40S ribosomal protein S23 (VIT_08s0040g02420) in Vitis vinifera [F6HQZ2]

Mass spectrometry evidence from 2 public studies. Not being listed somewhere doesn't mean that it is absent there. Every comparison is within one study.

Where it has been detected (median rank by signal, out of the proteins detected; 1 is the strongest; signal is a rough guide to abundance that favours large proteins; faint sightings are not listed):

leaf petiole (Vitis vinifera with Grapevine red blotch virus)	rank 340 of 4000 (1 study)
leaf petiole	rank 420 of 3900 (1 study)
berry skin	rank 540 of 940 (1 study)
young leaf (Vitis vinifera with Grapevine red blotch virus)	rank 920 of 2400 (1 study)
young leaf	rank 1100 of 2400 (1 study)
leaf	rank 1600 of 2900 (1 study)
leaf (Vitis vinifera with Grapevine red blotch virus)	rank 1700 of 3000 (1 study)